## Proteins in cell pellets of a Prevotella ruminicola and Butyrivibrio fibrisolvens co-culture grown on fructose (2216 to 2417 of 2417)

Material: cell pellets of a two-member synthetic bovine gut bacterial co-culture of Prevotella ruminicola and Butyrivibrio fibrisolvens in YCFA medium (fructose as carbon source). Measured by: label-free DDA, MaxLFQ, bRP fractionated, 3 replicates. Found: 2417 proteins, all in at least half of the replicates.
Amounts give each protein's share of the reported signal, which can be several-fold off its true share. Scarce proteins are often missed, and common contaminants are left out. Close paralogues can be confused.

rank	id	name	organism	amount (ppm)	found_in
2216	WP_013063669.1	redoxin domain-containing protein	Prevotella ruminicola	22	2/3
2217	WP_049769121.1	RagB/SusD family nutrient uptake outer membrane protein	Prevotella ruminicola	22	3/3
2218	SHI28380.1	hypothetical protein SAMN02745229_02751	Butyrivibrio fibrisolvens	22	2/3
2219	WP_013063843.1	hypothetical protein	Prevotella ruminicola	21	2/3
2220	SHJ11556.1	HTH-type transcriptional regulator / antitoxin HigA	Butyrivibrio fibrisolvens	21	2/3
2221	SHH53735.1	hypothetical protein SAMN02745229_00613	Butyrivibrio fibrisolvens	21	3/3
2222	WP_013065678.1	replicative DNA helicase		21	2/3
2223	SHI12623.1	AAA domain (dynein-related subfamily)	Butyrivibrio fibrisolvens	21	3/3
2224	SHI96615.1	N-6 DNA Methylase	Butyrivibrio fibrisolvens	21	3/3
2225	WP_041386015.1	hypothetical protein	Prevotella ruminicola	21	3/3
2226	SHI13926.1	DNA phosphorothioation-dependent restriction protein DptG	Butyrivibrio fibrisolvens	21	3/3
2227	SHI76280.1	beta-glucosidase	Butyrivibrio fibrisolvens	21	2/3
2228	WP_139294854.1	hypothetical protein		21	2/3
2229	WP_013064814.1	biosynthetic arginine decarboxylase		21	3/3
2230	WP_013063107.1	N-acetylmuramoyl-L-alanine amidase	Prevotella ruminicola	21	3/3
2231	WP_049769212.1	anaerobic C4-dicarboxylate transporter		21	2/3
2232	WP_143040018.1	hypothetical protein	Prevotella ruminicola	21	3/3
2233	SHI66830.1	FMN-dependent NADH-azoreductase	Butyrivibrio fibrisolvens	21	2/3
2234	SHH82309.1	hypothetical protein SAMN02745229_00898	Butyrivibrio fibrisolvens	21	3/3
2235	WP_013064102.1	O-acetyltransferase	Prevotella ruminicola	21	2/3
2236	SHI56252.1	chromosomal replication initiator protein	Butyrivibrio fibrisolvens	21	3/3
2237	WP_013065604.1	ATP-binding protein		20	2/3
2238	WP_041385601.1	AAA family ATPase	Prevotella ruminicola	20	3/3
2239	WP_013064438.1	ABC transporter substrate-binding protein	Prevotella ruminicola	20	3/3
2240	SHI11888.1	dinuclear metal center protein, YbgI/SA1388 family	Butyrivibrio fibrisolvens	20	2/3
2241	WP_013064153.1	UDP-N-acetylglucosamine 2-epimerase (non-hydrolyzing)	Prevotella ruminicola	20	2/3
2242	SHI62743.1	hypothetical protein SAMN02745229_03373	Butyrivibrio fibrisolvens	20	3/3
2243	WP_041385753.1	hypothetical protein	Prevotella ruminicola	20	2/3
2244	SHI15612.1	flagellum-specific ATP synthase	Butyrivibrio fibrisolvens	20	3/3
2245	WP_013064952.1	glycoside hydrolase	Prevotella ruminicola	20	2/3
2246	WP_013063134.1	LD-carboxypeptidase	Prevotella ruminicola	20	3/3
2247	WP_013063824.1	glycoside hydrolase family 92 protein	Prevotella ruminicola	20	3/3
2248	WP_148214884.1	L,D-transpeptidase family protein	Prevotella ruminicola	20	3/3
2249	WP_013064498.1	lipase/acylhydrolase		20	3/3
2250	SHH85492.1	L-ascorbate metabolism protein UlaG, beta-lactamase superfamily	Butyrivibrio fibrisolvens	20	3/3
2251	WP_074683860.1	hypothetical protein	Prevotella ruminicola	19	3/3
2252	WP_013065594.1	kinase	Prevotella ruminicola	19	2/3
2253	WP_013063642.1	4Fe-4S binding protein	Prevotella ruminicola	19	2/3
2254	SHI69680.1	LacI family transcriptional regulator, purine nucleotide synthesis repressor	Butyrivibrio fibrisolvens	19	2/3
2255	WP_013064942.1	RNA polymerase sigma factor RpoD/SigA		19	3/3
2256	SHJ10293.1	ATP-binding cassette, subfamily B	Butyrivibrio fibrisolvens	19	3/3
2257	WP_013063280.1	anaerobic ribonucleoside-triphosphate reductase		19	2/3
2258	SHI70165.1	iron(III) transport system substrate-binding protein	Butyrivibrio fibrisolvens	19	2/3
2259	WP_013065244.1	L-fucose isomerase	Prevotella ruminicola	19	2/3
2260	WP_013063494.1	polyprenyl synthetase family protein		19	3/3
2261	CS5A02G204700.1			19	2/3
2262	SHH70364.1	hypothetical protein SAMN02745229_00875	Butyrivibrio fibrisolvens	19	2/3
2263	SHH93959.1	Short-chain dehydrogenase	Butyrivibrio fibrisolvens	18	2/3
2264	SHI88149.1	Glycosyltransferase involved in cell wall bisynthesis	Butyrivibrio fibrisolvens	18	2/3
2265	SHI20741.1	hypothetical protein SAMN02745229_02085	Butyrivibrio fibrisolvens	18	2/3
2266	WP_013063336.1	response regulator	Prevotella ruminicola	18	2/3
2267	SHI36247.1	DNA polymerase-3 subunit alpha	Butyrivibrio fibrisolvens	18	3/3
2268	WP_013063916.1	ABC transporter substrate-binding protein	Prevotella ruminicola	18	3/3
2269	WP_013065352.1	NAD(P)H-hydrate dehydratase		18	2/3
2270	SHI10762.1	Superfamily II DNA or RNA helicase, SNF2 family	Butyrivibrio fibrisolvens	18	2/3
2271	SHJ01198.1	DNA-binding transcriptional regulator, LysR family	Butyrivibrio fibrisolvens	18	2/3
2272	SHI23238.1	HTH-type transcriptional regulator, transcriptional repressor of NAD biosynthesis genes	Butyrivibrio fibrisolvens	18	2/3
2273	SHI68172.1	D-aminopeptidase	Butyrivibrio fibrisolvens	18	2/3
2274	SHI84659.1	hypothetical protein SAMN02745229_03724	Butyrivibrio fibrisolvens	18	2/3
2275	SHI22053.1	hypothetical protein SAMN02745229_02138	Butyrivibrio fibrisolvens	18	2/3
2276	SHJ07558.1	putative two-component system response regulator	Butyrivibrio fibrisolvens	18	3/3
2277	WP_013065684.1	hypothetical protein	Prevotella ruminicola	17	2/3
2278	SHI32741.1	Glycosyltransferase involved in cell wall bisynthesis	Butyrivibrio fibrisolvens	17	3/3
2279	WP_013064752.1	dTDP-4-dehydrorhamnose 3,5-epimerase	Prevotella ruminicola	17	2/3
2280	SHI13186.1	Glycosyltransferase involved in cell wall bisynthesis	Butyrivibrio fibrisolvens	17	3/3
2281	SHI11878.1	tRNA (adenine22-N1)-methyltransferase	Butyrivibrio fibrisolvens	17	3/3
2282	WP_013064180.1	tRNA pseudouridine(38-40) synthase TruA	Prevotella ruminicola	17	2/3
2283	SHH53531.1	Uncharacterized conserved protein YgiM, contains N-terminal SH3 domain, DUF1202 family	Butyrivibrio fibrisolvens	17	2/3
2284	SHI70214.1	two-component system, sensor histidine kinase YesM	Butyrivibrio fibrisolvens	17	2/3
2285	SHJ03085.1	altronate hydrolase	Butyrivibrio fibrisolvens	17	2/3
2286	SHJ10879.1	aldehyde dehydrogenase (NAD+)	Butyrivibrio fibrisolvens	17	3/3
2287	SHH02667.1	Leucine rich repeat-containing protein	Butyrivibrio fibrisolvens	17	2/3
2288	SHI25373.1	Uncharacterized conserved protein YqhQ	Butyrivibrio fibrisolvens	17	3/3
2289	WP_013065669.1	RNA-binding transcriptional accessory protein	Prevotella ruminicola	17	3/3
2290	SHI85472.1	hypothetical protein SAMN02745229_03740	Butyrivibrio fibrisolvens	17	3/3
2291	WP_013064530.1	DUF177 domain-containing protein		17	2/3
2292	SHI18649.1	hypothetical protein SAMN02745229_01955	Butyrivibrio fibrisolvens	17	3/3
2293	SHI34687.1	DNA polymerase-3 subunit delta'	Butyrivibrio fibrisolvens	17	2/3
2294	SHH90152.1	AraC-type DNA-binding protein	Butyrivibrio fibrisolvens	17	2/3
2295	WP_013064938.1	pectinesterase		17	2/3
2296	SHI15264.1	hypothetical protein SAMN02745229_01688	Butyrivibrio fibrisolvens	16	2/3
2297	WP_013063459.1	DUF1016 family protein	Prevotella ruminicola	16	2/3
2298	SHH42362.1	NADPH-dependent glutamate synthase beta chain	Butyrivibrio fibrisolvens	16	3/3
2299	SHI95571.1	hypothetical protein SAMN02745229_03891	Butyrivibrio fibrisolvens	16	2/3
2300	WP_013065452.1	DUF1846 domain-containing protein	Prevotella ruminicola	16	3/3
2301	SHI28908.1	hypothetical protein SAMN02745229_02806	Butyrivibrio fibrisolvens	16	2/3
2302	SHH13036.1	hypothetical protein SAMN02745229_00309	Butyrivibrio fibrisolvens	16	2/3
2303	SHI99122.1	Polysaccharide pyruvyl transferase	Butyrivibrio fibrisolvens	16	2/3
2304	WP_013064415.1	1-acyl-sn-glycerol-3-phosphate acyltransferase	Prevotella ruminicola	15	2/3
2305	WP_143040142.1	DNA cytosine methyltransferase	Prevotella ruminicola	15	3/3
2306	SHI15105.1	hypothetical protein SAMN02745229_01674	Butyrivibrio fibrisolvens	15	2/3
2307	SHI20821.1	hypothetical protein SAMN02745229_02093	Butyrivibrio fibrisolvens	15	3/3
2308	WP_013063252.1	UDP-N-acetyl glucosamine 2-epimerase	Prevotella ruminicola	15	2/3
2309	WP_013064520.1	esterase	Prevotella ruminicola	15	3/3
2310	SHH58632.1	hypothetical protein SAMN02745229_00736	Butyrivibrio fibrisolvens	15	2/3
2311	WP_013063385.1	hypothetical protein	Prevotella ruminicola	15	3/3
2312	SHH47967.1	hypothetical protein SAMN02745229_00540	Butyrivibrio fibrisolvens	15	2/3
2313	WP_013065449.1	FAD-dependent oxidoreductase	Prevotella ruminicola	15	2/3
2314	WP_013063094.1	hypothetical protein	Prevotella ruminicola	15	2/3
2315	SHI10954.1	putative RNA 2'-phosphotransferase	Butyrivibrio fibrisolvens	15	2/3
2316	SHI27311.1	AraC family transcriptional regulator	Butyrivibrio fibrisolvens	15	3/3
2317	AVO75048.1	pyruvate:ferredoxin (flavodoxin) oxidoreductase	Megasphaera elsdenii	15	2/3
2318	WP_013064203.1	HDIG domain-containing protein	Prevotella ruminicola	15	2/3
2319	SHI27417.1	AAA ATPase domain-containing protein	Butyrivibrio fibrisolvens	14	2/3
2320	SHI88571.1	Glycosyltransferase involved in cell wall bisynthesis	Butyrivibrio fibrisolvens	14	2/3
2321	WP_013063368.1	GAF domain-containing protein		14	2/3
2322	WP_143040058.1	alpha/beta hydrolase	Prevotella ruminicola	14	2/3
2323	WP_013064576.1	family 31 glycosyl hydrolase	Prevotella ruminicola	14	2/3
2324	SHI84219.1	hypothetical protein SAMN02745229_03716	Butyrivibrio fibrisolvens	14	2/3
2325	WP_013063148.1	DNA topoisomerase III	Prevotella ruminicola	14	3/3
2326	SHI88527.1	hypothetical protein SAMN02745229_03782	Butyrivibrio fibrisolvens	14	2/3
2327	WP_013063060.1	mannose-1-phosphate guanylyltransferase	Prevotella ruminicola	14	2/3
2328	SHI49544.1	acetyl-CoA carboxylase carboxyl transferase subunit beta	Butyrivibrio fibrisolvens	14	2/3
2329	SHI17127.1	hypothetical protein SAMN02745229_01818	Butyrivibrio fibrisolvens	14	2/3
2330	SHH90082.1	alpha-L-rhamnosidase	Butyrivibrio fibrisolvens	14	2/3
2331	WP_013063756.1	TolC family protein	Prevotella ruminicola	14	2/3
2332	WP_013064143.1	hypothetical protein	Prevotella ruminicola	14	2/3
2333	WP_013064462.1	bifunctional histidinol-phosphatase/imidazoleglycerol-phosphate dehydratase HisB	Prevotella ruminicola	14	2/3
2334	WP_080517187.1	hypothetical protein	Prevotella ruminicola	14	2/3
2335	SHH90461.1	Signal transduction histidine kinase	Butyrivibrio fibrisolvens	14	3/3
2336	WP_143040056.1	TlpA family protein disulfide reductase	Prevotella ruminicola	14	2/3
2337	SHI38040.1	hypothetical protein SAMN02745229_02987	Butyrivibrio fibrisolvens	13	2/3
2338	SHI17249.1	L-fucose isomerase	Butyrivibrio fibrisolvens	13	3/3
2339	WP_143040088.1	rhamnogalacturonan acetylesterase	Prevotella ruminicola	13	2/3
2340	WP_013064274.1	peptidoglycan DD-metalloendopeptidase family protein	Prevotella ruminicola	13	2/3
2341	SHI24240.1	ATP-binding cassette, subfamily F, member 3	Butyrivibrio fibrisolvens	13	3/3
2342	SHH46050.1	AraC-type DNA-binding protein	Butyrivibrio fibrisolvens	13	2/3
2343	WP_013064648.1	DNA polymerase III subunit gamma/tau		13	2/3
2344	WP_033150090.1	AAA family ATPase		13	2/3
2345	SHH84430.1	Membrane protease YdiL, CAAX protease family	Butyrivibrio fibrisolvens	13	2/3
2346	WP_013063660.1	energy-dependent translational throttle protein EttA	Prevotella ruminicola	13	2/3
2347	WP_033149364.1	endoribonuclease L-PSP		13	2/3
2348	SHI29067.1	Lysophospholipase, alpha-beta hydrolase superfamily	Butyrivibrio fibrisolvens	13	2/3
2349	SHI23017.1	Collagenase-like protease, PrtC family	Butyrivibrio fibrisolvens	12	3/3
2350	SHI18829.1	adenosylcobinamide kinase /adenosylcobinamide-phosphate guanylyltransferase	Butyrivibrio fibrisolvens	12	2/3
2351	SHI29656.1	transcription elongation factor GreA	Butyrivibrio fibrisolvens	12	2/3
2352	WP_041385994.1	TonB-dependent receptor	Prevotella ruminicola	12	2/3
2353	WP_013063407.1	DUF4230 domain-containing protein	Prevotella ruminicola	12	2/3
2354	WP_013064857.1	imidazole glycerol phosphate synthase subunit HisH	Prevotella ruminicola	12	2/3
2355	WP_013063966.1	family 35 glycosyl hydrolase	Prevotella ruminicola	12	2/3
2356	SHH41988.1	hypothetical protein SAMN02745229_00399	Butyrivibrio fibrisolvens	12	3/3
2357	WP_013064659.1	glycoside hydrolase family 88 protein	Prevotella ruminicola	12	3/3
2358	WP_139208760.1	RagB/SusD family nutrient uptake outer membrane protein		12	2/3
2359	WP_013065695.1	alpha-xylosidase	Prevotella ruminicola	12	3/3
2360	SHI28308.1	Glycosyltransferase, GT2 family	Butyrivibrio fibrisolvens	12	3/3
2361	SHH41108.1	NOL1/NOP2/sun family putative RNA methylase	Butyrivibrio fibrisolvens	11	2/3
2362	WP_033150429.1	helix-turn-helix transcriptional regulator		11	2/3
2363	SHI28999.1	cation diffusion facilitator family transporter	Butyrivibrio fibrisolvens	11	2/3
2364	WP_013063376.1	SusC/RagA family TonB-linked outer membrane protein	Prevotella ruminicola	11	2/3
2365	SHJ04616.1	hypothetical protein SAMN02745229_04022	Butyrivibrio fibrisolvens	11	2/3
2366	WP_013065129.1	ATP-binding cassette domain-containing protein	Prevotella ruminicola	11	3/3
2367	WP_013064602.1	glycoside hydrolase family 127 protein	Prevotella ruminicola	11	2/3
2368	WP_013065015.1	histidinol-phosphate transaminase	Prevotella ruminicola	11	2/3
2369	WP_013064746.1	23S rRNA (uracil(1939)-C(5))-methyltransferase RlmD	Prevotella ruminicola	11	2/3
2370	SHI04813.1	hypothetical protein SAMN02745229_01405	Butyrivibrio fibrisolvens	11	2/3
2371	SHI11623.1	small GTP-binding protein domain-containing protein	Butyrivibrio fibrisolvens	11	2/3
2372	SHI38707.1	maltose alpha-D-glucosyltransferase/ alpha-amylase	Butyrivibrio fibrisolvens	11	2/3
2373	SHI23069.1	hypothetical protein SAMN02745229_02236	Butyrivibrio fibrisolvens	11	2/3
2374	SHH46020.1	homocysteine S-methyltransferase	Butyrivibrio fibrisolvens	11	3/3
2375	WP_013064774.1	glycosyl transferase	Prevotella ruminicola	11	2/3
2376	SHI56103.1	DNA replication and repair protein RecF	Butyrivibrio fibrisolvens	11	3/3
2377	SHH47385.1	spermidine/putrescine transport system permease protein	Butyrivibrio fibrisolvens	11	2/3
2378	SHH90350.1	hypothetical protein SAMN02745229_01142	Butyrivibrio fibrisolvens	11	2/3
2379	SHH90440.1	DNA-binding response regulator, OmpR family, contains REC and winged-helix (wHTH) domain	Butyrivibrio fibrisolvens	10	2/3
2380	WP_013063196.1	RagB/SusD family nutrient uptake outer membrane protein	Prevotella ruminicola	10	2/3
2381	WP_013064822.1	AAA family ATPase	Prevotella ruminicola	10	2/3
2382	WP_013063714.1	pyridoxamine 5'-phosphate oxidase family protein	Prevotella ruminicola	10	2/3
2383	WP_013065535.1	hypothetical protein	Prevotella ruminicola	10	3/3
2384	WP_013064027.1	alanine dehydrogenase	Prevotella ruminicola	9.9	2/3
2385	WP_013064292.1	aspartate--ammonia ligase	Prevotella ruminicola	9.7	2/3
2386	WP_041386134.1	hybrid sensor histidine kinase/response regulator transcription factor	Prevotella ruminicola	9.5	2/3
2387	WP_041386055.1	outer membrane beta-barrel protein	Prevotella ruminicola	9.4	2/3
2388	SHH82974.1	sortase B	Butyrivibrio fibrisolvens	9.3	2/3
2389	CS7A02G454600.1			9.2	2/3
2390	WP_013064380.1	16S rRNA (adenine(1518)-N(6)/adenine(1519)-N(6))-dimethyltransferase RsmA	Prevotella ruminicola	9.1	2/3
2391	SHH06440.1	GH3 auxin-responsive promoter	Butyrivibrio fibrisolvens	9	2/3
2392	SHH07160.1	Glycosyl hydrolase family 115	Butyrivibrio fibrisolvens	8.6	2/3
2393	SHI11674.1	hypothetical protein SAMN02745229_01513	Butyrivibrio fibrisolvens	8.6	2/3
2394	SHH41953.1	beta-galactosidase	Butyrivibrio fibrisolvens	8.5	2/3
2395	WP_041386107.1	nucleoside phosphorylase	Prevotella ruminicola	8.4	2/3
2396	CS7B02G355200.1			8.3	2/3
2397	SHI18686.1	alpha-galactosidase	Butyrivibrio fibrisolvens	8.1	2/3
2398	SHH68600.1	CubicO group peptidase, beta-lactamase class C family	Butyrivibrio fibrisolvens	8.1	2/3
2399	WP_013064885.1	MBL fold metallo-hydrolase	Prevotella ruminicola	8	2/3
2400	SHH58718.1	Muramoyltetrapeptide carboxypeptidase LdcA (peptidoglycan recycling)	Butyrivibrio fibrisolvens	7.9	2/3
2401	WP_013063846.1	Fe-S cluster domain-containing protein		7.8	2/3
2402	WP_041385486.1	bifunctional UDP-N-acetylmuramoyl-tripeptide:D-alanyl-D-alanine ligase/alanine racemase	Prevotella ruminicola	7.8	2/3
2403	SHI28444.1	Tetratricopeptide repeat-containing protein	Butyrivibrio fibrisolvens	7.6	2/3
2404	WP_013063622.1	3'-5' exonuclease domain-containing protein 2	Prevotella ruminicola	7.5	2/3
2405	WP_013065595.1	FHA domain-containing protein		7.4	2/3
2406	SHI27720.1	amidophosphoribosyltransferase	Butyrivibrio fibrisolvens	7.4	3/3
2407	WP_013064968.1			7.3	2/3
2408	WP_013064354.1	hybrid sensor histidine kinase/response regulator	Prevotella ruminicola	7.2	2/3
2409	SHH14696.1	DNA-binding transcriptional regulator, MarR family	Butyrivibrio fibrisolvens	7	2/3
2410	WP_013063305.1	helix-turn-helix transcriptional regulator	Prevotella ruminicola	6.8	2/3
2411	WP_080517165.1	DUF4105 domain-containing protein	Prevotella ruminicola	6.6	2/3
2412	SHI18231.1	molecular chaperone HscC	Butyrivibrio fibrisolvens	6.5	2/3
2413	SHI90093.1	replication restart DNA helicase PriA	Butyrivibrio fibrisolvens	6.4	2/3
2414	WP_143040125.1	type IX secretion system outer membrane channel protein PorV	Prevotella ruminicola	5.8	2/3
2415	SHI93735.1	ABC-type sugar transport system, permease component	Butyrivibrio fibrisolvens	5.8	2/3
2416	WP_013064456.1	glutathione peroxidase		5.1	2/3
2417	WP_013064034.1	TIGR00159 family protein		4.9	2/3